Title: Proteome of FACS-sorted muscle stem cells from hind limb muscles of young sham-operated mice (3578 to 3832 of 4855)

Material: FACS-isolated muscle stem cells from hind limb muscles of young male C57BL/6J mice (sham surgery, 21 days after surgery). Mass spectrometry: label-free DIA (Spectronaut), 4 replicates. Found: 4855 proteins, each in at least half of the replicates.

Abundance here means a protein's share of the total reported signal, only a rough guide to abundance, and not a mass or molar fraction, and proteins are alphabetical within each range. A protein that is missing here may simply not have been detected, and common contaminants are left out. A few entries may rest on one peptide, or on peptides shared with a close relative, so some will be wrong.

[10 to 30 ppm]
Abcg2; Abracl; Acot2; Acss3; Adarb1; Afg1l; Akt1; Aldh16a1; Aldh5a1.
Ampd1; Anapc7; Ap1s1; Apod; Araf; Arhgef12; Aspn; Atp11c; Atp6ap2.
Atp6v1f; Bcl2l2; Bdh1; Birc6; Brap; Brat1; Brd7; Brd9; Brms1l.
Bud31; Calcoco1; Cars1; Cbr4; Cbs; Cdkn2aipnl; Cep170; Cep43; Chi3l1.
Chid1; Ciapin1; Clptm1l; Cmss1; Cnot11; Col3a1; Commd10; Commd3; Commd9.
Crot; Cstf1; Cwc27; Cyrib; Dbn1; Dcun1d1; Dcun1d5; Ddx27; Dhrs7b.
Diaph1; Dmac2l; Dnajb12; Dnajc1; Dock9; Dynlt3; Efr3a; Eif2b5; Eml4.
Endog; Exoc4; Exoc6b; Exoc7; Extl2; Faf1; Fam177a1; Fam210a; Fam234a.
Fbn1; Fcho2; Fdx2; Fgfr1; Fkbp15; Fkbp7; Fmnl3; Fsaf1; Fstl1.
Fv1; Galnt1; Golga5; Golph3; Gpatch8; Gphn; Gss; Gstm7; Gtf2e2.
Gtf3c1; Gusb; Hdac3; Hddc2; Heatr5b; Hmgcs2; Hs2st1; Il6st; Ilvbl.
Ing3; Inip; Inpp5b; Ints12; Ipo9; Isca1; Kdm1b; Kdm2a; Klf13.
L2hgdh; Ldb1; Leo1; Letmd1; Lman2l; LRWD1; Man2a2; Mapk9; Maz.
Mcm2; Mecr; Med10; Med16; Metap1; Mgarp; Mgmt; Mia2; Mlst8.
Mon2; Mospd1; Mrgbp; Mrpl3; Mrpl37; Mrpl39; Mrps15; Mrps17; Mrps9.
Mt-Cyb; Mvk; Mxra8; Myo18a; Nab1; Ncbp3; Nedd4l; Nf1; Nhlrc2.
Nisch; Nle1; Nlrx1; Nmnat3; Nol10; Nol6; Nqo1; Nt5c3a; Nt5dc1.
Nt5dc3; Ntpcr; Nubp2; Nudcd3; Nup188; Ormdl3; Osbpl8; Osbpl9; P3h1.
P3h3; Padi2; Pak1; Papola; Parp9; Pbx1; Pcid2; Pdia5; Pelp1.
Pfdn5; Phlda3; Pigs; Pkd2; Plcd3; Pld1; Plekhf1; Pml; Pmm1.
Polr1d; Polr3f; Ppp1r18; Ppp1r21; Psmg1; Ptp4a2/Ptp4a1; Q3TQI7 (Splicing factor C9orf78 homolog); Q3U6N9 (UPF0488 protein C8orf33 homolog); Q9CWU4 (UPF0690 protein C1orf52 homolog).
Rab3a; Rabgap1; Rbm19; Rbpms2; Rcl1; Rdh13; Rfc4; Rhbdf1; Rhoc.
Rnf214; Rngtt; RO60; Rps27a; Rsbn1; Rxra; Sdf2l1; Sema4c; Sfxn2.
Sgf29; Slc25a40; Sltm; Snrk; Sp1; Sp100; Sparcl1; Spats2l; Sptlc1.
Stn1; Stx1b; Stx5; Szrd1; Tapbp; Tbc1d17; Tcf4; Tdrd3; Tmlhe.
Tmod1; Tomm22; Tp53rkb; Trappc2l; Trappc4; Trim56; Tspan7; Tvp23b; Txnip.
Ubp1; Ubqln4; Ubr1; Ubxn4; Uck1; Uckl1; Ugt1a6; Uqcc1; Uqcr11.
Utp20; Utp23; Utp6; Vkorc1; Vps35l; Vps36; Washc1; Wdr13; Wdr26.
Wdr3; Xpc; Zgpat.